## Nuclear cap-binding protein subunit 2 (NCBP2) in Gallus gallus [A0A1D5NX82]

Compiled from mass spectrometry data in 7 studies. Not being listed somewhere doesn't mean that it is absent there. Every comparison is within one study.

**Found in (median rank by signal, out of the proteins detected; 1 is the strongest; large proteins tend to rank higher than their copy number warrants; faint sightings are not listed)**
midbrain [no. 1700 of 5800 (1 study)]
chondrogenic micromass culture [no. 1900 of 5900 (1 study)]
bursa of Fabricius (Gallus gallus with Reticuloendotheliosis virus) [no. 2200 of 5600 (1 study)]
DT40 cells [no. 2500 of 5100 (2 studies, 2400 to 2700)]
brain [no. 4300 of 6300 (1 study)]

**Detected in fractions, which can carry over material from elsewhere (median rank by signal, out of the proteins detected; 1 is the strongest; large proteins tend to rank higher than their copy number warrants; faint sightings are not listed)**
DT40 cells, chromatin [no. 910 of 4200 (1 study)]

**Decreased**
chondrogenic micromass cultures from chicken embryonic limb bud chondroprogenitor cells | day 15 vs day 1 of chondrogenic culture | 1.7× (n=3)
chondrogenic micromass cultures from chicken embryonic limb bud chondroprogenitor cells | day 6 vs day 1 of chondrogenic culture | 3.6× (n=3)

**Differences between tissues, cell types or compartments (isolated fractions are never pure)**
Gallus gallus embryo cells | migrasomes (collagen) vs cell body | 2.7× lower (n=3)
Gallus gallus embryo cells | migrasomes (trypsin) vs cell body | 2.8× lower (n=2)